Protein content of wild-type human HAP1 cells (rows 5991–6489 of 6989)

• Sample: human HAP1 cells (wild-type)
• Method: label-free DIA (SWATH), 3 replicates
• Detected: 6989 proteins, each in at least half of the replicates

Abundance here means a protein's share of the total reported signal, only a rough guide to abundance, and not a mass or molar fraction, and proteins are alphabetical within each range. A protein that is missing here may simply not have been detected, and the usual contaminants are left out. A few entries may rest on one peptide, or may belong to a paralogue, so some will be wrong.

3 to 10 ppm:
• ABCA3 (Phospholipid-transporting ATPase ABCA3)
• ABHD5 (1-acylglycerol-3-phosphate O-acyltransferase ABHD5)
• ABITRAM (Protein Abitram)
• ABLIM1 (Actin-binding LIM protein 1)
• ACP6 (Lysophosphatidic acid phosphatase type 6)
• ADARB1 (Double-stranded RNA-specific editase 1)
• ADGRL2 (Adhesion G protein-coupled receptor L2)
• AFG1L (AFG1-like ATPase)
• AGA (N(4)-(beta-N-acetylglucosaminyl)-L-asparaginase)
• AHCYL2 (Adenosylhomocysteinase 3)
• AJUBA (LIM domain-containing protein ajuba)
• ALAD (Delta-aminolevulinic acid dehydratase)
• ALDH1A3 (Retinaldehyde dehydrogenase 3)
• ALKBH8 (tRNA (carboxymethyluridine(34)-5-O)-methyltransferase ALKBH8)
• AMOT (Angiomotin)
• ANKRD27 (Ankyrin repeat domain-containing protein 27)
• ANKRD40 (Ankyrin repeat domain-containing protein 40)
• AP1AR (AP-1 complex-associated regulatory protein)
• AP4B1 (AP-4 complex subunit beta-1)
• AP4M1 (AP-4 complex subunit mu-1)
• APBA2 (Amyloid-beta A4 precursor protein-binding family A member 2)
• ARAP3 (Arf-GAP with Rho-GAP domain, ANK repeat and PH domain-containing protein 3)
• ARB2A (Cotranscriptional regulator ARB2A)
• ARFGEF3 (Brefeldin A-inhibited guanine nucleotide-exchange protein 3)
• ARFRP1 (ADP-ribosylation factor-related protein 1)
• ARHGAP21 (Rho GTPase-activating protein 21)
• ARHGAP4 (Rho GTPase-activating protein 4)
• ARHGEF26 (Rho guanine nucleotide exchange factor 26)
• ARID4A (AT-rich interactive domain-containing protein 4A)
• ARNT (Aryl hydrocarbon receptor nuclear translocator)
• ARRDC1 (Arrestin domain-containing protein 1)
• ASAP2 (Arf-GAP with SH3 domain, ANK repeat and PH domain-containing protein 2)
• ASNSD1 (Asparagine synthetase domain-containing protein 1)
• ATG12 (Ubiquitin-like protein ATG12)
• ATG2A (Autophagy-related protein 2 homolog A)
• ATG2B (Autophagy-related protein 2 homolog B)
• ATP11A (Phospholipid-transporting ATPase IH)
• ATP13A3 (Polyamine-transporting ATPase 13A3)
• AVEN (Cell death regulator Aven)
• AZGP1 (Zinc-alpha-2-glycoprotein)
• B3GLCT (Beta-1,3-glucosyltransferase)
• BANP (Protein BANP)
• BARD1 (BRCA1-associated RING domain protein 1)
• BAZ2B (Bromodomain adjacent to zinc finger domain protein 2B)
• BCAP29 (B-cell receptor-associated protein 29)
• BCAS3 (BCAS3 microtubule associated cell migration factor)
• BCL9 (B-cell CLL/lymphoma 9 protein)
• BRWD3 (Bromodomain and WD repeat-containing protein 3)
• BUD31 (Protein BUD31 homolog)
• C19orf12 (Protein C19orf12)
• C1GALT1C1 (C1GALT1-specific chaperone 1)
• C1orf174 (UPF0688 protein C1orf174)
• C3orf38 (Uncharacterized protein C3orf38)
• C9orf72 (Guanine nucleotide exchange factor C9orf72)
• CABIN1 (Calcineurin-binding protein cabin-1)
• CACHD1 (VWFA and cache domain-containing protein 1)
• CALCOCO1 (Calcium-binding and coiled-coil domain-containing protein 1)
• CAMLG (Guided entry of tail-anchored proteins factor CAMLG)
• CAPG (Macrophage-capping protein)
• CAPN15 (Calpain-15)
• CASKIN2 (Caskin-2)
• CBX4 (E3 SUMO-protein ligase CBX4)
• CCDC186 (Coiled-coil domain-containing protein 186)
• CCDC50 (Coiled-coil domain-containing protein 50)
• CCNL2 (Cyclin-L2)
• CCNT2 (Cyclin-T2)
• CDAN1 (Codanin-1)
• CDK11A (Cyclin-dependent kinase 11A)
• CDO1 (Cysteine dioxygenase type 1)
• CENPP (Centromere protein P)
• CEP350 (Centrosome-associated protein 350)
• CERCAM (Inactive glycosyltransferase 25 family member 3)
• CHD9 (Chromodomain-helicase-DNA-binding protein 9)
• CHIC2 (Cysteine-rich hydrophobic domain-containing protein 2)
• CHSY1 (Chondroitin sulfate synthase 1)
• CLU (Clusterin)
• CNOT4 (CCR4-NOT transcription complex subunit 4)
• CNOT8 (CCR4-NOT transcription complex subunit 8)
• CNTN1 (Contactin-1)
• COCH (Cochlin)
• COL4A1 (Collagen alpha-1(IV) chain)
• COLGALT2 (Procollagen galactosyltransferase 2)
• COMMD5 (COMM domain-containing protein 5)
• COQ10B (Coenzyme Q-binding protein COQ10 homolog B, mitochondrial)
• COX10 (Protoheme IX farnesyltransferase, mitochondrial)
• COX5B (Cytochrome c oxidase subunit 5B, mitochondrial)
• CRTC2 (CREB-regulated transcription coactivator 2)
• CRYAA (Alpha-crystallin A chain)
• CTSF (Cathepsin F)
• CYP2U1 (Cytochrome P450 2U1)
• DAB2 (Disabled homolog 2)
• DBF4 (Protein DBF4 homolog A)
• DDX28 (Probable ATP-dependent RNA helicase DDX28)
• DET1 (DET1 homolog)
• DHDDS (Dehydrodolichyl diphosphate synthase complex subunit DHDDS)
• DHRS7B (Dehydrogenase/reductase SDR family member 7B)
• DIRAS1 (GTP-binding protein Di-Ras1)
• DLX6 (Homeobox protein DLX-6)
• DMAC2L (ATP synthase subunit s, mitochondrial)
• DMXL2 (DmX-like protein 2)
• DNAJB14 (DnaJ homolog subfamily B member 14)
• DNAJC16 (DnaJ homolog subfamily C member 16)
• DNAJC25 (DnaJ homolog subfamily C member 25)
• DOCK9 (Dedicator of cytokinesis protein 9)
• DPH7 (Diphthine methyltransferase)
• DZIP3 (E3 ubiquitin-protein ligase DZIP3)
• E2F6 (Transcription factor E2F6)
• EFCAB14 (EF-hand calcium-binding domain-containing protein 14)
• EFR3A (Protein EFR3 homolog A)
• EHD2 (EH domain-containing protein 2)
• EIF2AK1 (Eukaryotic translation initiation factor 2-alpha kinase 1)
• EIF2AK3 (Eukaryotic translation initiation factor 2-alpha kinase 3)
• ELP4 (Elongator complex protein 4)
• EMB (Embigin)
• EMC9 (ER membrane protein complex subunit 9)
• EPB41L1 (Band 4.1-like protein 1)
• EPHB2 (Ephrin type-B receptor 2)
• ERCC5 (DNA excision repair protein ERCC-5)
• ERF (ETS domain-containing transcription factor ERF)
• ESCO2 (N-acetyltransferase ESCO2)
• EXO1 (Exonuclease 1)
• EXTL2 (Exostosin-like 2)
• F3 (Tissue factor)
• FAM118A (Protein FAM118A)
• FAM124A (Protein FAM124A)
• FAM171A1 (Protein FAM171A1)
• FAM241A (Uncharacterized protein FAM241A)
• FAM76A (Protein FAM76A)
• FAM83G (Protein FAM83G)
• FAM8A1 (Protein FAM8A1)
• FAM98C (Protein FAM98C)
• FANCA (Fanconi anemia group A protein)
• FANCB (Fanconi anemia group B protein)
• FANCL (E3 ubiquitin-protein ligase FANCL)
• FASTKD3 (FAST kinase domain-containing protein 3, mitochondrial)
• FAT1 (Protocadherin Fat 1)
• FBXL19 (F-box/LRR-repeat protein 19)
• FBXO4 (F-box only protein 4)
• FBXO6 (F-box only protein 6)
• FBXW2 (F-box/WD repeat-containing protein 2)
• FER (Tyrosine-protein kinase Fer)
• FEZ1 (Fasciculation and elongation protein zeta-1)
• FGFR1OP2 (FGFR1 oncogene partner 2)
• FHIP2B (FHF complex subunit HOOK-interacting protein 2B)
• FHOD3 (FH1/FH2 domain-containing protein 3)
• FKRP (Ribitol 5-phosphate transferase FKRP)
• FNDC3B (Fibronectin type III domain-containing protein 3B)
• FOXO3 (Forkhead box protein O3)
• FRMD8 (FERM domain-containing protein 8)
• FUT11 (GDP-fucose protein O-fucosyltransferase 4)
• FYCO1 (FYVE and coiled-coil domain-containing protein 1)
• FZD7 (Frizzled-7)
• GALNT3 (Polypeptide N-acetylgalactosaminyltransferase 3)
• GAR1 (H/ACA ribonucleoprotein complex subunit 1)
• GAS2L3 (GAS2-like protein 3)
• GCAT (2-amino-3-ketobutyrate coenzyme A ligase, mitochondrial)
• GEMIN7 (Gem-associated protein 7)
• GEMIN8 (Gem-associated protein 8)
• GGNBP2 (Gametogenetin-binding protein 2)
• GLIPR2 (Golgi-associated plant pathogenesis-related protein 1)
• GLRX5 (Glutaredoxin-related protein 5, mitochondrial)
• GMIP (GEM-interacting protein)
• GNA12 (Guanine nucleotide-binding protein subunit alpha-12)
• GNPTAB (N-acetylglucosamine-1-phosphotransferase subunits alpha/beta)
• GPATCH1 (G patch domain-containing protein 1)
• GPN2 (GPN-loop GTPase 2)
• GPR107 (Protein GPR107)
• GPR108 (Protein GPR108)
• GPSM1 (G-protein-signaling modulator 1)
• GSDME (Gasdermin-E)
• GSTM4 (Glutathione S-transferase Mu 4)
• GUCY1B1 (Guanylate cyclase soluble subunit beta-1)
• HDDC3 (Guanosine-3',5'-bis(diphosphate) 3'-pyrophosphohydrolase MESH1)
• HECTD4 (Probable E3 ubiquitin-protein ligase HECTD4)
• HEMK2 (Methyltransferase HEMK2)
• HIF1A (Hypoxia-inducible factor 1-alpha)
• HMBOX1 (Homeobox-containing protein 1)
• HMG20B (SWI/SNF-related matrix-associated actin-dependent regulator of chromatin subfamily E member 1-related)
• HMGA1 (High mobility group protein HMG-I/HMG-Y)
• HMGN2 (Non-histone chromosomal protein HMG-17)
• HMGXB4 (HMG domain-containing protein 4)
• HOOK1 (Protein Hook homolog 1)
• IBTK (Inhibitor of Bruton tyrosine kinase)
• IFRD1 (Interferon-related developmental regulator 1)
• IFT122 (Intraflagellar transport protein 122 homolog)
• IFT20 (Intraflagellar transport protein 20 homolog)
• IFT56 (Intraflagellar transport protein 56)
• IL17RA (Interleukin-17 receptor A)
• INTS15 (Integrator complex subunit 15)
• IRF5 (Interferon regulatory factor 5)
• ITGA7 (Integrin alpha-7)
• ITGB3BP (Centromere protein R)
• ITPKA (Inositol-trisphosphate 3-kinase A)
• JADE1 (Protein Jade-1)
• JPH1 (Junctophilin-1)
• JTB (Protein JTB)
• KANK2 (KN motif and ankyrin repeat domain-containing protein 2)
• KANSL1 (KAT8 regulatory NSL complex subunit 1)
• KANSL3 (KAT8 regulatory NSL complex subunit 3)
• KBTBD4 (Kelch repeat and BTB domain-containing protein 4)
• KBTBD8 (Kelch repeat and BTB domain-containing protein 8)
• KCTD1 (BTB/POZ domain-containing protein KCTD1)
• KDM4D (Lysine-specific demethylase 4D)
• KDM5A (Lysine-specific demethylase 5A)
• KDM6A (Lysine-specific demethylase 6A)
• KIAA0930 (Uncharacterized protein KIAA0930)
• KIAA1671 (Uncharacterized protein KIAA1671)
• KIF13A (Kinesin-like protein KIF13A)
• KIF7 (Kinesin-like protein KIF7)
• KIRREL1 (Kin of IRRE-like protein 1)
• KLF16 (Krueppel-like factor 16)
• KLHL26 (Kelch-like protein 26)
• KLHL42 (Kelch-like protein 42)
• KSR1 (Kinase suppressor of Ras 1)
• LIMD2 (LIM domain-containing protein 2)
• LIX1L (LIX1-like protein)
• LPCAT4 (Lysophospholipid acyltransferase LPCAT4)
• LPIN1 (Phosphatidate phosphatase LPIN1)
• LRP4 (Low-density lipoprotein receptor-related protein 4)
• LYZ (Lysozyme C)
• MADD (MAP kinase-activating death domain protein)
• MAF1 (Repressor of RNA polymerase III transcription MAF1 homolog)
• MAN1A2 (Mannosyl-oligosaccharide 1,2-alpha-mannosidase IB)
• MAN1B1 (Endoplasmic reticulum mannosyl-oligosaccharide 1,2-alpha-mannosidase)
• MANEA (Glycoprotein endo-alpha-1,2-mannosidase)
• MAP2K5 (Dual specificity mitogen-activated protein kinase kinase 5)
• MAP3K1 (Mitogen-activated protein kinase kinase kinase 1)
• MAP4K2 (Mitogen-activated protein kinase kinase kinase kinase 2)
• MAPK12 (Mitogen-activated protein kinase 12)
• MAPK8IP3 (C-Jun-amino-terminal kinase-interacting protein 3)
• MAPKAP1 (Target of rapamycin complex 2 subunit MAPKAP1)
• MARCKSL1 (MARCKS-related protein)
• MARF1 (Meiosis regulator and mRNA stability factor 1)
• MBD2 (Methyl-CpG-binding domain protein 2)
• MDK (Midkine)
• MEAK7 (MTOR-associated protein MEAK7)
• MECOM (Histone-lysine N-methyltransferase MECOM)
• MED21 (Mediator of RNA polymerase II transcription subunit 21)
• MED28 (Mediator of RNA polymerase II transcription subunit 28)
• MED8 (Mediator of RNA polymerase II transcription subunit 8)
• METTL8 (tRNA N(3)-cytidine methyltransferase METTL8, mitochondrial)
• MEX3B (RNA-binding protein MEX3B)
• MEX3C (RNA-binding E3 ubiquitin-protein ligase MEX3C)
• MEX3D (RNA-binding protein MEX3D)
• MIB1 (E3 ubiquitin-protein ligase MIB1)
• MINDY2 (Ubiquitin carboxyl-terminal hydrolase MINDY-2)
• MINK1 (Misshapen-like kinase 1)
• MIS12 (Protein MIS12 homolog)
• MITD1 (MIT domain-containing protein 1)
• MKNK1 (MAP kinase-interacting serine/threonine-protein kinase 1)
• MOXD1 (DBH-like monooxygenase protein 1)
• MT-CO3 (Cytochrome c oxidase subunit 3)
• MTHFR (Methylenetetrahydrofolate reductase (NADPH))
• MTNAP1 (Mitochondrial nucleoid-associated protein 1)
• MTRF1L (Peptide chain release factor 1-like, mitochondrial)
• MTSS2 (Protein MTSS 2)
• MVB12B (Multivesicular body subunit 12B)
• MYBL2 (Myb-related protein B)
• MYO9A (Unconventional myosin-IXa)
• MYSM1 (Deubiquitinase MYSM1)
• NBEA (Neurobeachin)
• NBR1 (Next to BRCA1 gene 1 protein)
• NCOA7 (Nuclear receptor coactivator 7)
• NDOR1 (NADPH-dependent diflavin oxidoreductase 1)
• NDRG4 (Protein NDRG4)
• NDUFA2 (NADH dehydrogenase [ubiquinone] 1 alpha subcomplex subunit 2)
• NDUFAF6 (NADH dehydrogenase (ubiquinone) complex I, assembly factor 6)
• NDUFB7 (NADH dehydrogenase [ubiquinone] 1 beta subcomplex subunit 7)
• NEIL2 (Endonuclease 8-like 2)
• NEK1 (Serine/threonine-protein kinase Nek1)
• NENF (Neudesin)
• NEURL4 (Neuralized-like protein 4)
• NOL7 (U3 small nucleolar RNA-associated protein NOL7)
• NR2C1 (Nuclear receptor subfamily 2 group C member 1)
• NSD1 (Histone-lysine N-methyltransferase, H3 lysine-36 specific)
• NTAN1 (Protein N-terminal asparagine amidohydrolase)
• NUDT11 (Diphosphoinositol polyphosphate phosphohydrolase 3-beta)
• NUS1 (Dehydrodolichyl diphosphate synthase complex subunit NUS1)
• OTULINL (Inactive ubiquitin thioesterase OTULINL)
• PAAT (ATPase PAAT)
• PARP12 (Protein mono-ADP-ribosyltransferase PARP12)
• PCOLCE2 (Procollagen C-endopeptidase enhancer 2)
• PDCD7 (Programmed cell death protein 7)
• PDE4DIP (Myomegalin)
• PER3 (Period circadian protein homolog 3)
• PEX7 (Peroxisomal targeting signal 2 receptor)
• PHACTR4 (Phosphatase and actin regulator 4)
• PHC3 (Polyhomeotic-like protein 3)
• PHF21A (PHD finger protein 21A)
• PHPT1 (14 kDa phosphohistidine phosphatase)
• PIBF1 (Progesterone-induced-blocking factor 1)
• PICK1 (PRKCA-binding protein)
• PIK3CA (Phosphatidylinositol 4,5-bisphosphate 3-kinase catalytic subunit alpha isoform)
• PIK3CB (Phosphatidylinositol 4,5-bisphosphate 3-kinase catalytic subunit beta isoform)
• PIK3R1 (Phosphatidylinositol 3-kinase regulatory subunit alpha)
• PIP5K1C (Phosphatidylinositol 4-phosphate 5-kinase type-1 gamma)
• PJA1 (E3 ubiquitin-protein ligase Praja-1)
• PKN3 (Serine/threonine-protein kinase N3)
• PLEKHA1 (Pleckstrin homology domain-containing family A member 1)
• PLEKHA8 (Pleckstrin homology domain-containing family A member 8)
• PLEKHG4 (Puratrophin-1)
• PNCK (Calcium/calmodulin-dependent protein kinase type 1B)
• PNMA1 (Paraneoplastic antigen Ma1)
• POMGNT1 (Protein O-linked-mannose beta-1,2-N-acetylglucosaminyltransferase 1)
• POP5 (Ribonuclease P/MRP protein subunit POP5)
• PPP1R9A (Neurabin-1)
• PPP2R3A (Serine/threonine-protein phosphatase 2A regulatory subunit B'' subunit alpha)
• PRADC1 (Protease-associated domain-containing protein 1)
• PRKAB2 (5'-AMP-activated protein kinase subunit beta-2)
• PRKCA (Protein kinase C alpha type)
• PRPF40B (Pre-mRNA-processing factor 40 homolog B)
• PRXL2A (Peroxiredoxin-like 2A)
• PRXL2B (Prostamide/prostaglandin F synthase)
• PTPN14 (Tyrosine-protein phosphatase non-receptor type 14)
• PTPN18 (Tyrosine-protein phosphatase non-receptor type 18)
• PTPN6 (Tyrosine-protein phosphatase non-receptor type 6)
• PTPRK (Receptor-type tyrosine-protein phosphatase kappa)
• PTPRS (Receptor-type tyrosine-protein phosphatase S)
• PTPRU (Receptor-type tyrosine-protein phosphatase U)
• PTTG1 (Securin)
• PXN (Paxillin)
• R3HCC1L (Coiled-coil domain-containing protein R3HCC1L)
• RABGAP1L (Rab GTPase-activating protein 1-like)
• RADX (RPA-related protein RADX)
• RAP1GAP (Rap1 GTPase-activating protein 1)
• RBM4B (RNA-binding protein 4B)
• RC3H1 (Roquin-1)
• RC3H2 (Roquin-2)
• RCAN1 (Calcipressin-1)
• REPIN1 (DNA-binding protein REPIN1)
• REV1 (DNA repair protein REV1)
• RGPD5 (RANBP2-like and GRIP domain-containing protein 5/6)
• RGS19 (Regulator of G-protein signaling 19)
• RHBDD2 (Rhomboid domain-containing protein 2)
• RHOQ (Rho-related GTP-binding protein RhoQ)
• RIC8B (Chaperone Ric-8B)
• RIMKLA (N-acetylaspartylglutamate synthase A)
• RIMS4 (Regulating synaptic membrane exocytosis protein 4)
• RNF8 (E3 ubiquitin-protein ligase RNF8)
• RNPC3 (RNA-binding region-containing protein 3)
• RTTN (Rotatin)
• RWDD2B (RWD domain-containing protein 2B)
• SALL3 (Sal-like protein 3)
• SAP30 (Histone deacetylase complex subunit SAP30)
• SCAP (Sterol regulatory element-binding protein cleavage-activating protein)
• SCRN2 (Secernin-2)
• SCYL3 (Protein-associating with the carboxyl-terminal domain of ezrin)
• SDR39U1 (Epimerase family protein SDR39U1)
• SDSL (Serine dehydratase-like)
• SEC11C (Signal peptidase complex catalytic subunit SEC11C)
• SEC61A2 (Protein transport protein Sec61 subunit alpha isoform 2)
• SELENBP1 (Methanethiol oxidase)
• SELENOK (Selenoprotein K)
• SELENOT (Thioredoxin reductase-like selenoprotein T)
• SENP2 (Sentrin-specific protease 2)
• SENP5 (Sentrin-specific protease 5)
• SENP8 (Sentrin-specific protease 8)
• SEPTIN3 (Neuronal-specific septin-3)
• SGO2 (Shugoshin 2)
• SH3GL3 (Endophilin-A3)
• SHB (SH2 domain-containing adapter protein B)
• SHPRH (E3 ubiquitin-protein ligase SHPRH)
• SHROOM2 (Protein Shroom2)
• SIX4 (Homeobox protein SIX4)
• SLAIN1 (SLAIN motif-containing protein 1)
• SLC18B1 (MFS-type transporter SLC18B1)
• SLC20A2 (Sodium-dependent phosphate transporter 2)
• SLC25A17 (Peroxisomal membrane protein PMP34)
• SLC25A30 (Kidney mitochondrial carrier protein 1)
• SLC25A46 (Mitochondrial outer membrane protein SLC25A46)
• SLC30A5 (Proton-coupled zinc antiporter SLC30A5)
• SLC37A4 (Glucose-6-phosphate exchanger SLC37A4)
• SLC38A9 (Neutral amino acid transporter 9)
• SLC49A4 (Solute carrier family 49 member 4)
• SMAD1 (Mothers against decapentaplegic homolog 1)
• SMIM12 (Small integral membrane protein 12)
• SMUG1 (Single-strand selective monofunctional uracil DNA glycosylase)
• SMYD4 (Protein-lysine N-methyltransferase SMYD4)
• SNAPC3 (snRNA-activating protein complex subunit 3)
• SNCB (Beta-synuclein)
• SNTA1 (Alpha-1-syntrophin)
• SNX11 (Sorting nexin-11)
• SOWAHC (Ankyrin repeat domain-containing protein SOWAHC)
• SP2 (Transcription factor Sp2)
• SPAG1 (Sperm-associated antigen 1)
• SPIRE1 (Protein spire homolog 1)
• SRGAP1 (SLIT-ROBO Rho GTPase-activating protein 1)
• SRXN1 (Sulfiredoxin-1)
• ST6GAL1 (Beta-galactoside alpha-2,6-sialyltransferase 1)
• STAT6 (Signal transducer and activator of transcription 6)
• STK11 (Serine/threonine-protein kinase STK11)
• STK32C (Serine/threonine-protein kinase 32C)
• SUPT3H (Transcription initiation protein SPT3 homolog)
• SUPT7L (STAGA complex 65 subunit gamma)
• SYN3 (Synapsin-3)
• SYT6 (Synaptotagmin-6)
• TADA2B (Transcriptional adapter 2-beta)
• TAF1 (Transcription initiation factor TFIID subunit 1)
• TANGO6 (Transport and Golgi organization protein 6 homolog)
• TAPT1 (Transmembrane anterior posterior transformation protein 1 homolog)
• TARBP1 (tRNA (guanosine(18)-2'-O)-methyltransferase TARBP1)
• TARS3 (Threonine--tRNA ligase 2, cytoplasmic)
• TATDN2 (3'-5' RNA nuclease TATDN2)
• TAX1BP1 (Tax1-binding protein 1)
• TBC1D25 (TBC1 domain family member 25)
• TCF3 (Transcription factor E2-alpha)
• TCIRG1 (V-type proton ATPase 116 kDa subunit a 3)
• TCTN3 (Tectonic-3)
• TEX2 (Testis-expressed protein 2)
• TFDP3 (Transcription factor Dp family member 3)
• TGFB1I1 (Transforming growth factor beta-1-induced transcript 1 protein)
• THAP4 (Peroxynitrite isomerase THAP4)
• THEM4 (Acyl-coenzyme A thioesterase THEM4)
• THEMIS2 (Protein THEMIS2)
• TIMM8B (Mitochondrial import inner membrane translocase subunit Tim8 B)
• TMEM129 (E3 ubiquitin-protein ligase TM129)
• TMEM131 (Transmembrane protein 131)
• TMEM164 (Transmembrane protein 164)
• TMEM168 (Transmembrane protein 168)
• TMEM181 (Transmembrane protein 181)
• TMEM237 (Transmembrane protein 237)
• TMEM256 (Transmembrane protein 256)
• TMPPE (Transmembrane protein with metallophosphoesterase domain)
• TNIK (TRAF2 and NCK-interacting protein kinase)
• TOR2A (Torsin-2A)
• TPD52L1 (Tumor protein D53)
• TPPP (Tubulin polymerization-promoting protein)
• TPPP3 (Tubulin polymerization-promoting protein family member 3)
• TRAF3 (TNF receptor-associated factor 3)
• TRAF3IP1 (TRAF3-interacting protein 1)
• TRAF7 (E3 ubiquitin-protein ligase TRAF7)
• TRAPPC10 (Trafficking protein particle complex subunit 10)
• TRERF1 (Transcriptional-regulating factor 1)
• TRIM4 (E3 ubiquitin-protein ligase TRIM4)
• TRIM54 (Tripartite motif-containing protein 54)
• TRIM56 (E3 ubiquitin-protein ligase TRIM56)
• TRIM58 (E3 ubiquitin-protein ligase TRIM58)
• TRIOBP (TRIO and F-actin-binding protein)
• TRMT10A (tRNA methyltransferase 10 homolog A)
• TRMT13 (tRNA:m(4)X modification enzyme TRM13 homolog)
• TSC1 (Hamartin)
• TSEN2 (tRNA-splicing endonuclease subunit Sen2)
• TSTD2 (Thiosulfate sulfurtransferase/rhodanese-like domain-containing protein 2)
• TUBGCP5 (Gamma-tubulin complex component 5)
• TXNDC16 (Thioredoxin domain-containing protein 16)
• TXNIP (Thioredoxin-interacting protein)
• TYK2 (Non-receptor tyrosine-protein kinase TYK2)
• TYSND1 (Peroxisomal leader peptide-processing protease)
• UBE2F (NEDD8-conjugating enzyme UBE2F)
• UBE2J1 (Ubiquitin-conjugating enzyme E2 J1)
• UBTD1 (Ubiquitin domain-containing protein 1)
• ULBP2 (UL16-binding protein 2)
• UNC13B (Protein unc-13 homolog B)
• UNK (RING finger protein unkempt homolog)
• UPF3B (Regulator of nonsense transcripts 3B)
• USE1 (Vesicle transport protein USE1)
• UTF1 (Undifferentiated embryonic cell transcription factor 1)
• VEZT (Vezatin)
• VHL (von Hippel-Lindau disease tumor suppressor)
• VSNL1 (Visinin-like protein 1)
• WASF3 (Actin-binding protein WASF3)
• WDR19 (WD repeat-containing protein 19)
• WDR37 (WD repeat-containing protein 37)
• WDR59 (GATOR2 complex protein WDR59)
• WDR62 (WD repeat-containing protein 62)
• WDSUB1 (WD repeat, SAM and U-box domain-containing protein 1)
• WDTC1 (WD and tetratricopeptide repeats protein 1)
• WHAMM (WASP homolog-associated protein with actin, membranes and microtubules)
• WNK3 (Serine/threonine-protein kinase WNK3)
• WWP2 (NEDD4-like E3 ubiquitin-protein ligase WWP2)
• XYLT2 (Xylosyltransferase 2)
• YIF1A (Protein YIF1A)
• YIPF3 (Protein YIPF3)
• ZBTB14 (Zinc finger and BTB domain-containing protein 14)
• ZBTB2 (Zinc finger and BTB domain-containing protein 2)
• ZBTB21 (Zinc finger and BTB domain-containing protein 21)
• ZDHHC4 (Palmitoyltransferase ZDHHC4)
• ZDHHC5 (Palmitoyltransferase ZDHHC5)
• ZER1 (Protein zer-1 homolog)
• ZGPAT (Zinc finger CCCH-type with G patch domain-containing protein)
• ZKSCAN1 (Zinc finger protein with KRAB and SCAN domains 1)
• ZKSCAN8 (Zinc finger protein with KRAB and SCAN domains 8)
• ZMYND11 (Zinc finger MYND domain-containing protein 11)
• ZNF146 (Zinc finger protein OZF)
• ZNF362 (Zinc finger protein 362)
• ZNF385B (Zinc finger protein 385B)
• ZNF483 (Zinc finger protein 483)
• ZNF507 (Zinc finger protein 507)
• ZNF536 (Zinc finger protein 536)
• ZNF574 (Zinc finger protein 574)
• ZNF629 (Zinc finger protein 629)
• ZNF654 (Zinc finger protein 654)
• ZNF664 (Zinc finger protein 664)
• ZNF667 (Zinc finger protein 667)
• ZNF724 (Zinc finger protein 724)
• ZNHIT3 (Zinc finger HIT domain-containing protein 3)
• ZSWIM8 (Zinc finger SWIM domain-containing protein 8)
• ZYG11B (Protein zyg-11 homolog B)
• ZZZ3 (ZZ-type zinc finger-containing protein 3)